== Sus scrofa Carboxypeptidase (CTSA) ==

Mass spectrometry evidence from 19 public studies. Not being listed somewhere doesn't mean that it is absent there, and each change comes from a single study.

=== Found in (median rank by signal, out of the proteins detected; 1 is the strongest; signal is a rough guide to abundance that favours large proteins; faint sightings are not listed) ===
- blood plasma: #330 of 1000 (1 study)
- peripheral blood mononuclear cells: #710 of 2800 (1 study)
- cerebrospinal fluid: #380 of 740 (1 study)
- right atrium: #1200 of 5200 (1 study)
- IPEC-J2 cells: #750 of 2000 (1 study)
- left atrium: #1200 of 5200 (1 study)
- liver: #1400 of 5600 (1 study)
- lung: #1400 of 6100 (1 study)
- IPEC-J2 cells (Sus scrofa with Salmonella enterica): #1000 of 2100 (1 study)
- left ventricle: #1600 of 5000 (1 study)
- lung lower lobe: #1400 of 3200 (1 study)
- pancreatic ductal organoids: #2200 of 8300 (1 study)
- right ventricle: #1800 of 5000 (1 study)
- fermented sausage (Sus scrofa with Lactococcus lactis): #1100 of 1900 (1 study)
- lung upper lobe: #1400 of 2900 (1 study)
- airway leukocytes: #1300 of 2400 (1 study)
- anterior pituitary cells: #2400 of 6400 (1 study)
- cecum: #1900 of 3500 (1 study)
- stomach pylorus: #1800 of 3000 (1 study)
- kidney: #2000 of 3300 (1 study)
- lung: #2400 of 4600 (1 study)
- pancreas: #3700 of 6000 (1 study)
- pituitary gland: #4000 of 6400 (1 study)

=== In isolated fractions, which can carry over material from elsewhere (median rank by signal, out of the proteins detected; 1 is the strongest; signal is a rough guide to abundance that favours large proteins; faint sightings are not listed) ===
- blood plasma, depleted of abundant proteins: #300 of 1100 (1 study)

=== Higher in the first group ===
- skeletal muscle (tibialis cranialis) of 3.5-month-old pigs | Duchenne muscular dystrophy model (DMD exon 52 deletion) vs wild type | 1.5x (n=3)